# PA14_34820 (Putative regulatory protein), Pseudomonas aeruginosa

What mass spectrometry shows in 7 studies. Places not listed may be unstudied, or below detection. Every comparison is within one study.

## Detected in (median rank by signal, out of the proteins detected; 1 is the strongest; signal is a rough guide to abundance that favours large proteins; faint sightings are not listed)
- cultured cells | rank 1200 of 2700 (6 studies, 300 to 1600)

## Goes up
- Pseudomonas aeruginosa PA14 liquid cultures; 6 h vs 1 h of growth: 2-fold (n=4)
- Pseudomonas aeruginosa PA14 liquid cultures; 10 h vs 1 h of growth: 2-fold (n=4)

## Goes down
- Pseudomonas aeruginosa UCBPP-PA14 cells in MOPS minimal medium; 24 h carbon starvation (after nitrogen starvation) vs 48 h nitrogen starvation: 2.3-fold (n=4)
- Pseudomonas aeruginosa UCBPP-PA14 cells in MOPS minimal medium; nutrient-replete growth vs 48 h nitrogen starvation: 1.8-fold (n=4)
- Pseudomonas aeruginosa PA14 liquid cultures; 3 h vs 1 h of growth: 1.7-fold (n=4)